Endothelin-1 receptor (Ednra) in Rattus norvegicus

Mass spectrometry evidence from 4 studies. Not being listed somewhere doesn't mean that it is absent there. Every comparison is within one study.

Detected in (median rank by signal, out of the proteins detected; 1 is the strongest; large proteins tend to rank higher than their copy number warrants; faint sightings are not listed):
  atrial cardiomyocytes	no. 1900 of 4400 (1 study)
  right atrium	no. 2800 of 5700 (1 study)
  left atrium	no. 2800 of 5600 (1 study)
  left ventricle	no. 3200 of 5400 (1 study)

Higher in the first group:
  3D spheroid culture vs 2D monolayer culture, in primary cells from DMBA-induced mammary tumours of female Wistar rats, expanded in culture: 1.6-fold (n=5)

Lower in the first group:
  6 h after oleic acid vs before treatment, in lung tissue of rats: 1.6-fold (n=3)

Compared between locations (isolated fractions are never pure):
  right atrium vs right ventricle, in heart tissue of rats: 2-fold higher (n=3)